Rhodobacter capsulatus nifA1 nifA2 double deletion versus wild type with added molybdate

NifA1 and NifA2 are redundant RpoN-dependent activators of nitrogen fixation genes in Rhodobacter capsulatus. The double deletion mutant and the wild type were grown phototrophically in minimal medium with serine as nitrogen source, plus 10 µM sodium molybdate. Under these conditions the wild type makes the molybdenum nitrogenase, and production of the iron-only nitrogenase is largely repressed.

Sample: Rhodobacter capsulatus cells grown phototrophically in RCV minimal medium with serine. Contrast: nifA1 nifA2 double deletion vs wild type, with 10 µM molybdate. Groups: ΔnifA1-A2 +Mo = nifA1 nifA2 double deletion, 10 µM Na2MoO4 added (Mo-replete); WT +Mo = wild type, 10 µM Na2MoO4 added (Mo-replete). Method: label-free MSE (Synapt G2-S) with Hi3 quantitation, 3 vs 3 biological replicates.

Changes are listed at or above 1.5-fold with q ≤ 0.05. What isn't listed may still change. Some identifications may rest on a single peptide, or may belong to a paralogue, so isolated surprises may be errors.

Of 659 proteins compared, 14 were higher and 17 lower in “ΔnifA1-A2 +Mo” than in “WT +Mo”.

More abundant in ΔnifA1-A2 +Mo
- urea ABC transporter urea binding protein UrtB (urtB) [[gene=urtB]]	5.5-fold, 3/3 agree
- urease subunit alpha (ureC) [[gene=ureC]]	2.6-fold, 3/3 agree
- glycine cleavage T protein (gcvT1) [[gene=gcvT1]]	2.4-fold, 3/3 agree
- polyamine ABC transporter periplasmic polyamine-binding protein PotD (potD3) [[gene=potD3]]	2.4-fold, 3/3 agree
- diguanylate cyclase/phosphodiesterase (RCAP_rcc03005) [[gene=RCAP_rcc03005]]	2.4-fold, 3/3 agree
- dipeptide ABC transporter periplasmic dipeptide-binding protein DppA (dppA) [[gene=dppA]]	2.3-fold, 3/3 agree
- hypothetical protein (RCAP_rcc03163) [[gene=RCAP_rcc03163]]	2.2-fold, 3/3 agree
- polyamine ABC transporter periplasmic polyamine-binding protein PotD (potD2) [[gene=potD2]]	2.2-fold, 3/3 agree
- TRAP C4-dicarboxylate transport system permease subunit DctP (dctP1) [[gene=dctP1]]	2.1-fold, 3/3 agree
- pyruvate carboxylase (pyc) [[gene=pyc]]	2-fold, 3/3 agree
- glycine dehydrogenase (gcvP) [[gene=gcvP]]	1.9-fold, 3/3 agree
- alanine dehydrogenase (ald) [[gene=ald]]	1.7-fold, 3/3 agree
- short-chain dehydrogenase/reductase family oxidoreductase (RCAP_rcc00342) [[gene=RCAP_rcc00342]]	1.6-fold, 3/3 agree
- citrate (Si)-synthase (gltA) [[gene=gltA]]	1.6-fold, 3/3 agree

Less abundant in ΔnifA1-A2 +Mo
- hydrogenase large subunit (hupB) [[gene=hupB]]	2.8-fold, 3/3 agree
- cold-shock DNA-binding domain-containing protein (RCAP_rcc02348) [[gene=RCAP_rcc02348]]	2.6-fold, 3/3 agree
- DNA topoisomerase IV subunit A (parC) [[gene=parC]]	2.4-fold, 3/3 agree
- light-harvesting protein B-800/850 subunit gamma (pucDE) [[gene=pucDE]]	2.3-fold, 3/3 agree
- aldehyde dehydrogenase (aldB) [[gene=aldB]]	2-fold, 3/3 agree

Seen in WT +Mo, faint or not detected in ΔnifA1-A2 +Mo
- nitrogenase molybdenum-iron protein subunit alpha (nifD) [[gene=nifD]]	3/3 replicates
- trimethylamine methyltransferase (RCAP_rcc01776) [[gene=RCAP_rcc01776]]	3/3 replicates
- nitrogen fixation protein NifX (nifX) [[gene=nifX]]	3/3 replicates
- ferredoxin V (fdxD) [[gene=fdxD]]	3/3 replicates
- hypothetical protein (RCAP_rcc03277) [[gene=RCAP_rcc03277]]	3/3 replicates
- Nif-specific regulatory protein (nifA2) [[gene=nifA2]]	3/3 replicates
- NifT/FixU family protein (RCAP_rcc03263) [[gene=RCAP_rcc03263]]	3/3 replicates
- ferredoxin IV (fdxC) [[gene=fdxC]]	3/3 replicates
- ferredoxin III (fdxB) [[gene=fdxB]]	3/3 replicates
- hypothetical protein (RCAP_rcc03262) [[gene=RCAP_rcc03262]]	3/3 replicates
- hypothetical protein (RCAP_rcc00212) [[gene=RCAP_rcc00212]]	3/3 replicates
- monosacharide ABC transporter periplasmic monosacharide-binding protein (RCAP_rcc02657) [[gene=RCAP_rcc02657]]	3/3 replicates

The mutant lacked detectable NifD, the alpha subunit of molybdenum nitrogenase, along with NifX, several nitrogen-fixation ferredoxins (FdxB, FdxC, FdxD) and NifA2 itself. Instead, nitrogen-acquisition proteins increased, led by the urea-binding protein UrtB (5.5-fold) and urease subunit UreC, together with polyamine and dipeptide transporters.